**CDC42EP1 (CDC42 effector protein 1) in Sus scrofa**

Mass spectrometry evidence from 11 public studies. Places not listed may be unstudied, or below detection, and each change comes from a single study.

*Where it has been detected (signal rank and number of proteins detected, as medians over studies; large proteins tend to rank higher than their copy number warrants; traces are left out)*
  pancreatic ductal organoids — no. 2200 of 8300 (1 study)
  skeletal muscle — no. 1600 of 3000 (1 study)
  lung — no. 2000 of 4600 (1 study)
  lung — no. 2100 of 4200 (2 studies, 1600 to 2600)
  pancreas — no. 2600 of 6500 (2 studies, 2400 to 2800)
  liver — no. 2600 of 5600 (1 study)
  longissimus dorsi muscle — no. 2500 of 5100 (1 study)
  right atrium — no. 2800 of 5200 (1 study)
  caudate nucleus — no. 2700 of 5100 (1 study)
  left atrium — no. 2800 of 5200 (1 study)
  left ventricle — no. 3000 of 5000 (1 study)
  right ventricle — no. 3100 of 5000 (1 study)

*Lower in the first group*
  6 months vs 0 months old, large-body Lijiang pigs — longissimus dorsi muscle of large-body Lijiang pigs — 2.5x (n=3)
  6 months vs 0 months old, small-body Lijiang pigs — longissimus dorsi muscle of small-body Lijiang pigs — 2.8x (n=3)